# gid8 (GID complex subunit 8), Schizosaccharomyces pombe [Q10446]

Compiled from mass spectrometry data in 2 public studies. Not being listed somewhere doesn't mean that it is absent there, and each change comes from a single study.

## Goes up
- thiamine (3 h, slp1 repression) vs no thiamine (3 h) — fission yeast p41-nmt1:slp1 cells grown in EMM — 1.5-fold (n=4)
- phosphate-free medium for 8 h vs before starvation — Schizosaccharomyces pombe whole-cell lysates — 1.6-fold
- phosphate-free medium for 12 h vs before starvation — Schizosaccharomyces pombe whole-cell lysates — 1.8-fold
- phosphate-free medium for 24 h vs before starvation — Schizosaccharomyces pombe whole-cell lysates — 1.6-fold